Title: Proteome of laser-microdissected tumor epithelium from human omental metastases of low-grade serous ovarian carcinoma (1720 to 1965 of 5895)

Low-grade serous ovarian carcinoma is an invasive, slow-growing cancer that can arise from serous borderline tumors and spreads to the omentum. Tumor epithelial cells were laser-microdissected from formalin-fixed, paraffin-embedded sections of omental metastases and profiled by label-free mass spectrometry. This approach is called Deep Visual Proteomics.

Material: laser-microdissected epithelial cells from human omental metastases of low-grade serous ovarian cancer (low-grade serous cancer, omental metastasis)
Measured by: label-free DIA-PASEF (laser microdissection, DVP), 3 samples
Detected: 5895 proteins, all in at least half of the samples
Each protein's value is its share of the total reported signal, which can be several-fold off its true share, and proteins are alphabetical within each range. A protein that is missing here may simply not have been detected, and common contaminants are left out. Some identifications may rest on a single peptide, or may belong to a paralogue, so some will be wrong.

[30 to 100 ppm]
ABCE1 (ATP-binding cassette sub-family E member 1) [P61221]; ACAA1 (3-ketoacyl-CoA thiolase, peroxisomal) [P09110]; ACAA2 (3-ketoacyl-CoA thiolase, mitochondrial) [P42765]; ACAT2 (Acetyl-CoA acetyltransferase, cytosolic) [Q9BWD1]; ACOT9 (Acyl-coenzyme A thioesterase 9, mitochondrial) [Q9Y305]; ACSS3 (Acyl-CoA synthetase short-chain family member 3, mitochondrial) [Q9H6R3]; ADD1 (Alpha-adducin) [P35611]; AEBP1 (Adipocyte enhancer-binding protein 1) [Q8IUX7]; AIMP1 (Aminoacyl tRNA synthase complex-interacting multifunctional protein 1) [Q12904]; AP2A2 (AP-2 complex subunit alpha-2) [O94973]; AP3D1 (AP-3 complex subunit delta-1) [O14617]; AP3S1 (AP-3 complex subunit sigma-1) [Q92572]; APCS (Serum amyloid P-component) [P02743]; APOA4 (Apolipoprotein A-IV) [P06727]; APP (Amyloid-beta precursor protein) [P05067]; ARAP1 (Arf-GAP with Rho-GAP domain, ANK repeat and PH domain-containing protein 1) [Q96P48].
ARL3 (ADP-ribosylation factor-like protein 3) [P36405]; ARPC5L (Actin-related protein 2/3 complex subunit 5-like protein) [Q9BPX5]; ATP6V1C1 (V-type proton ATPase subunit C 1) [P21283]; ATXN10 (Ataxin-10) [Q9UBB4]; BAIAP2 (BAR/IMD domain-containing adapter protein 2) [Q9UQB8]; BASP1 (Brain acid soluble protein 1) [P80723]; BGN (Biglycan) [P21810]; BLM (RecQ-like DNA helicase BLM) [P54132]; BOP1 (Ribosome biogenesis protein BOP1) [Q14137]; BPNT2 (Golgi-resident adenosine 3',5'-bisphosphate 3'-phosphatase) [Q9NX62]; C19orf53 (Leydig cell tumor 10 kDa protein homolog) [Q9UNZ5]; C4A (Complement C4-A) [P0C0L4]; C9 (Complement component C9) [P02748]; CCDC47 (PAT complex subunit CCDC47) [Q96A33]; CD2BP2 (CD2 antigen cytoplasmic tail-binding protein 2) [O95400]; CDC42EP1 (Cdc42 effector protein 1) [Q00587].
CGN (Cingulin) [Q9P2M7]; CHID1 (Chitinase domain-containing protein 1) [Q9BWS9]; CHL1 (Neural cell adhesion molecule L1-like protein) [O00533]; CHLSN (Protein cholesin) [Q9BRJ6]; CLCC1 (Chloride channel CLIC-like protein 1) [Q96S66]; CLDN3 (Claudin-3) [O15551]; CLPP (ATP-dependent Clp protease proteolytic subunit, mitochondrial) [Q16740]; COPG2 (Coatomer subunit gamma-2) [Q9UBF2]; COPS2 (COP9 signalosome complex subunit 2) [P61201]; COPS5 (COP9 signalosome complex subunit 5) [Q92905]; COPS6 (COP9 signalosome complex subunit 6) [Q7L5N1]; COPS7A (COP9 signalosome complex subunit 7a) [Q9UBW8]; CORO1C (Coronin-1C) [Q9ULV4]; CPSF1 (Cleavage and polyadenylation specificity factor subunit 1) [Q10570]; CPSF2 (Cleavage and polyadenylation specificity factor subunit 2) [Q9P2I0]; CPSF7 (Cleavage and polyadenylation specificity factor subunit 7) [Q8N684].
CPT1A (Carnitine O-palmitoyltransferase 1, liver isoform) [P50416]; CRACR2B (EF-hand calcium-binding domain-containing protein 4A) [Q8N4Y2]; CREB1 (Cyclic AMP-responsive element-binding protein 1) [P16220]; CRK (Adapter molecule crk) [P46108]; CSTF1 (Cleavage stimulation factor subunit 1) [Q05048]; CSTF2 (Cleavage stimulation factor subunit 2) [P33240]; CTNNBL1 (Beta-catenin-like protein 1) [Q8WYA6]; CUL3 (Cullin-3) [Q13618]; DBR1 (Lariat debranching enzyme) [Q9UK59]; DCTN1 (Dynactin subunit 1) [Q14203]; DCTPP1 (dCTP pyrophosphatase 1) [Q9H773]; DDX18 (ATP-dependent RNA helicase DDX18) [Q9NVP1]; DDX59 (Probable ATP-dependent RNA helicase DDX59) [Q5T1V6]; DLG1 (Disks large homolog 1) [Q12959]; DMRT2 (Doublesex- and mab-3-related transcription factor 2) [Q9Y5R5]; DNAJA3 (DnaJ homolog subfamily A member 3, mitochondrial) [Q96EY1].
DNAJC8 (DnaJ homolog subfamily C member 8) [O75937]; EIF5 (Eukaryotic translation initiation factor 5) [P55010]; EMC1 (ER membrane protein complex subunit 1) [Q8N766]; ERI3 (ERI1 exoribonuclease 3) [O43414]; ESYT2 (Extended synaptotagmin-2) [A0FGR8]; F11R (Junctional adhesion molecule A) [Q9Y624]; FABP3 (Fatty acid-binding protein, heart) [P05413]; FAHD1 (Oxaloacetate tautomerase FAHD1, mitochondrial) [Q6P587]; FAM120A (Constitutive coactivator of PPAR-gamma-like protein 1) [Q9NZB2]; FAM98B (Protein FAM98B) [Q52LJ0]; FANCI (Fanconi anemia group I protein) [Q9NVI1]; FCSK (L-fucose kinase) [Q8N0W3]; FKBP10 (Peptidyl-prolyl cis-trans isomerase FKBP10) [Q96AY3]; FKBP11 (Peptidyl-prolyl cis-trans isomerase FKBP11) [Q9NYL4]; FLAD1 (FAD synthase) [Q8NFF5]; GALE (UDP-glucose 4-epimerase) [Q14376].
GDI1 (Rab GDP dissociation inhibitor alpha) [P31150]; GIPC1 (PDZ domain-containing protein GIPC1) [O14908]; GMDS (GDP-mannose 4,6 dehydratase) [O60547]; GMFB (Glia maturation factor beta) [P60983]; GMPPB (Mannose-1-phosphate guanylyltransferase catalytic subunit beta) [Q9Y5P6]; GRPEL1 (GrpE protein homolog 1, mitochondrial) [Q9HAV7]; GSTM3 (Glutathione S-transferase Mu 3) [P21266]; GSTT1 (Glutathione S-transferase theta-1) [P30711]; GTPBP1 (GTP-binding protein 1) [O00178]; H1-3 (Histone H1.3) [P16402]; H6PD (GDH/6PGL endoplasmic bifunctional protein) [O95479]; HACD3 (Very-long-chain (3R)-3-hydroxyacyl-CoA dehydratase 3) [Q9P035]; HAGH (Hydroxyacylglutathione hydrolase, mitochondrial) [Q16775]; HDHD5 (Haloacid dehalogenase-like hydrolase domain-containing 5) [Q9BXW7]; HEATR1 (HEAT repeat-containing protein 1) [Q9H583]; HLA-C (HLA class I histocompatibility antigen, C alpha chain) [P10321].
HSD17B8 ((3R)-3-hydroxyacyl-CoA dehydrogenase) [Q92506]; IDH3B (Isocitrate dehydrogenase [NAD] subunit beta, mitochondrial) [O43837]; IDH3G (Isocitrate dehydrogenase [NAD] subunit gamma, mitochondrial) [P51553]; IMPA1 (Inositol monophosphatase 1) [P29218]; INTS10 (Integrator complex subunit 10) [Q9NVR2]; IST1 (IST1 homolog) [P53990]; ITPA (Inosine triphosphate pyrophosphatase) [Q9BY32]; ITPR3 (Inositol 1,4,5-trisphosphate-gated calcium channel ITPR3) [Q14573]; LAMTOR3 (Ragulator complex protein LAMTOR3) [Q9UHA4]; LBR (Delta(14)-sterol reductase LBR) [Q14739]; LGALS9 (Galectin-9) [O00182]; LHPP (Phospholysine phosphohistidine inorganic pyrophosphate phosphatase) [Q9H008]; LIMA1 (LIM domain and actin-binding protein 1) [Q9UHB6]; LMO7 (LIM domain only protein 7) [Q8WWI1]; LPCAT2 (Lysophosphatidylcholine acyltransferase 2) [Q7L5N7]; LPP (Lipoma-preferred partner) [Q93052].
LSM2 (U6 snRNA-associated Sm-like protein LSm2) [Q9Y333]; LUC7L3 (Luc7-like protein 3) [O95232]; MEIS1 (Homeobox protein Meis1) [O00470]; MESD (LRP chaperone MESD) [Q14696]; METAP2 (Methionine aminopeptidase 2) [P50579]; METTL26 (Methyltransferase-like 26) [Q96S19]; MFGE8 (Lactadherin) [Q08431]; MGP (Matrix Gla protein) [P08493]; MISP (Mitotic interactor and substrate of PLK1) [Q8IVT2]; MPRIP (Myosin phosphatase Rho-interacting protein) [Q6WCQ1]; MRE11 (Double-strand break repair protein MRE11) [P49959]; MRPL43 (Large ribosomal subunit protein mL43) [Q8N983]; MRPL46 (Large ribosomal subunit protein mL46) [Q9H2W6]; MRPL47 (Large ribosomal subunit protein uL29m) [Q9HD33]; MRPS2 (Small ribosomal subunit protein uS2m) [Q9Y399]; MRPS6 (Small ribosomal subunit protein bS6m) [P82932].
MRRF (Ribosome-recycling factor, mitochondrial) [Q96E11]; MRTO4 (mRNA turnover protein 4 homolog) [Q9UKD2]; NAA15 (N-alpha-acetyltransferase 15, NatA auxiliary subunit) [Q9BXJ9]; NAE1 (NEDD8-activating enzyme E1 regulatory subunit) [Q13564]; NCALD (Neurocalcin-delta) [P61601]; NDUFA12 (NADH dehydrogenase [ubiquinone] 1 alpha subcomplex subunit 12) [Q9UI09]; NDUFB3 (NADH dehydrogenase [ubiquinone] 1 beta subcomplex subunit 3) [O43676]; NDUFS8 (NADH dehydrogenase [ubiquinone] iron-sulfur protein 8, mitochondrial) [O00217]; NFIX (Nuclear factor 1 X-type) [Q14938]; NFYC (Nuclear transcription factor Y subunit gamma) [Q13952]; NIF3L1 (NIF3-like protein 1) [Q9GZT8]; NIPSNAP3A (Protein NipSnap homolog 3A) [Q9UFN0]; NOMO1 (BOS complex subunit NOMO1) [Q15155]; NOP16 (Nucleolar protein 16) [Q9Y3C1]; NPEPL1 (Probable aminopeptidase NPEPL1) [Q8NDH3]; NSMCE1 (Non-structural maintenance of chromosomes element 1 homolog) [Q8WV22].
NUDC (Nuclear migration protein nudC) [Q9Y266]; NUP88 (Nuclear pore complex protein Nup88) [Q99567]; OAT (Ornithine aminotransferase, mitochondrial) [P04181]; OCLN (Occludin) [Q16625]; OGT (UDP-N-acetylglucosamine--peptide N-acetylglucosaminyltransferase 110 kDa subunit) [O15294]; OSGEP (tRNA N6-adenosine threonylcarbamoyltransferase) [Q9NPF4]; PAIP1 (Polyadenylate-binding protein-interacting protein 1) [Q9H074]; PALM (Paralemmin-1) [O75781]; PDCD11 (Protein RRP5 homolog) [Q14690]; PDIA5 (Protein disulfide-isomerase A5) [Q14554]; PDLIM2 (PDZ and LIM domain protein 2) [Q96JY6]; PDLIM7 (PDZ and LIM domain protein 7) [Q9NR12]; PDS5A (Sister chromatid cohesion protein PDS5 homolog A) [Q29RF7]; PELP1 (Proline-, glutamic acid- and leucine-rich protein 1) [Q8IZL8]; PEX11B (Peroxisomal membrane protein 11B) [O96011]; PICALM (Phosphatidylinositol-binding clathrin assembly protein) [Q13492].
PIN1 (Peptidyl-prolyl cis-trans isomerase NIMA-interacting 1) [Q13526]; PITRM1 (Presequence protease, mitochondrial) [Q5JRX3]; PLRG1 (Pleiotropic regulator 1) [O43660]; PM20D2 (Xaa-Arg dipeptidase) [Q8IYS1]; PNPO (Pyridoxine-5'-phosphate oxidase) [Q9NVS9]; POLB (DNA polymerase beta) [P06746]; POLR2A (DNA-directed RNA polymerase II subunit RPB1) [P24928]; PPIH (Peptidyl-prolyl cis-trans isomerase H) [O43447]; PRCP (Lysosomal Pro-X carboxypeptidase) [P42785]; PRPF31 (U4/U6 small nuclear ribonucleoprotein Prp31) [Q8WWY3]; PSMB9 (Proteasome subunit beta type-9) [P28065]; PTBP3 (Polypyrimidine tract-binding protein 3) [O95758]; PTCD3 (Small ribosomal subunit protein mS39) [Q96EY7]; PTK7 (Inactive tyrosine-protein kinase 7) [Q13308]; PTTG1IP (Pituitary tumor-transforming gene 1 protein-interacting protein) [P53801]; PURB (Transcriptional regulator protein Pur-beta) [Q96QR8].
QDPR (Dihydropteridine reductase) [P09417]; RAB13 (Ras-related protein Rab-13) [P51153]; RAB18 (Ras-related protein Rab-18) [Q9NP72]; RAB21 (Ras-related protein Rab-21) [Q9UL25]; RAB33B (Ras-related protein Rab-33B) [Q9H082]; RAP2C (Ras-related protein Rap-2c) [Q9Y3L5]; RASA3 (Ras GTPase-activating protein 3) [Q14644]; RBKS (Ribokinase) [Q9H477]; RELA (Transcription factor p65) [Q04206]; RFT1 (Man(5)GlcNAc(2)-PP-dolichol translocation protein RFT1) [Q96AA3]; RHEB (GTP-binding protein Rheb) [Q15382]; RPS17 (Small ribosomal subunit protein eS17) [P08708]; RUSF1 (RUS family member 1) [Q96GQ5]; SAR1B (Small COPII coat GTPase SAR1B) [Q9Y6B6]; SCAMP1 (Secretory carrier-associated membrane protein 1) [O15126]; SCP2 (Sterol carrier protein 2) [P22307].
SEC23B (Protein transport protein Sec23B) [Q15437]; SEC61A1 (Protein transport protein Sec61 subunit alpha isoform 1) [P61619]; SFXN1 (Sideroflexin-1) [Q9H9B4]; SIGMAR1 (Sigma non-opioid intracellular receptor 1) [Q99720]; SKIC8 (Superkiller complex protein 8) [Q9GZS3]; SLC25A25 (Mitochondrial adenyl nucleotide antiporter SLC25A25) [Q6KCM7]; SLC27A3 (Long-chain fatty acid transport protein 3) [Q5K4L6]; SLC30A1 (Proton-coupled zinc antiporter SLC30A1) [Q9Y6M5]; SMARCC1 (SWI/SNF complex subunit SMARCC1) [Q92922]; SMARCD2 (SWI/SNF-related matrix-associated actin-dependent regulator of chromatin subfamily D member 2) [Q92925]; SMPD4 (Sphingomyelin phosphodiesterase 4) [Q9NXE4]; SMS (Spermine synthase) [P52788]; SNRNP40 (U5 small nuclear ribonucleoprotein 40 kDa protein) [Q96DI7]; SNRPB2 (U2 small nuclear ribonucleoprotein B'') [P08579]; SNX6 (Sorting nexin-6) [Q9UNH7]; SORBS2 (Sorbin and SH3 domain-containing protein 2) [O94875].
SPOCK2 (Testican-2) [Q92563]; SRP68 (Signal recognition particle subunit SRP68) [Q9UHB9]; SRP9 (Signal recognition particle 9 kDa protein) [P49458]; SRSF11 (Serine/arginine-rich splicing factor 11) [Q05519]; SUGT1 (Protein SGT1 homolog) [Q9Y2Z0]; SULF1 (Extracellular sulfatase Sulf-1) [Q8IWU6]; SUOX (Sulfite oxidase, mitochondrial) [P51687]; TBC1D24 (TBC1 domain family member 24) [Q9ULP9]; TBCB (Tubulin-folding cofactor B) [Q99426]; TEX264 (Testis-expressed protein 264) [Q9Y6I9]; TFG (Protein TFG) [Q92734]; TIMM44 (Mitochondrial import inner membrane translocase subunit TIM44) [O43615]; TIPRL (TIP41-like protein) [O75663]; TJP1 (Tight junction protein 1) [Q07157]; TMED5 (Transmembrane emp24 domain-containing protein 5) [Q9Y3A6]; TMLHE (Trimethyllysine dioxygenase, mitochondrial) [Q9NVH6].
TMT1A (Thiol S-methyltransferase TMT1A) [Q9H8H3]; TOLLIP (Toll-interacting protein) [Q9H0E2]; TP53BP1 (TP53-binding protein 1) [Q12888]; TPP2 (Tripeptidyl-peptidase 2) [P29144]; TRIM25 (E3 ubiquitin/ISG15 ligase TRIM25) [Q14258]; TRIM47 (E3 ubiquitin-protein ligase TRIM47) [Q96LD4]; TRMT10C (tRNA methyltransferase 10 homolog C) [Q7L0Y3]; TSG101 (Tumor susceptibility gene 101 protein) [Q99816]; TUBB8 (Tubulin beta-8 chain) [Q3ZCM7]; TUT4 (Terminal uridylyltransferase 4) [Q5TAX3]; UBA3 (NEDD8-activating enzyme E1 catalytic subunit) [Q8TBC4]; UBQLN4 (Ubiquilin-4) [Q9NRR5]; UBXN4 (UBX domain-containing protein 4) [Q92575]; UGGT1 (UDP-glucose:glycoprotein glucosyltransferase 1) [Q9NYU2]; UTRN (Utrophin) [P46939]; VMA21 (Vacuolar ATPase assembly integral membrane protein VMA21) [Q3ZAQ7].
WDR18 (WD repeat-containing protein 18) [Q9BV38]; WDR77 (Methylosome protein WDR77) [Q9BQA1]; YTHDC1 (YTH domain-containing protein 1) [Q96MU7]; YY1 (Transcriptional repressor protein YY1) [P25490]; ZC3HAV1 (Zinc finger CCCH-type antiviral protein 1) [Q7Z2W4]; ZNF638 (Zinc finger protein 638) [Q14966].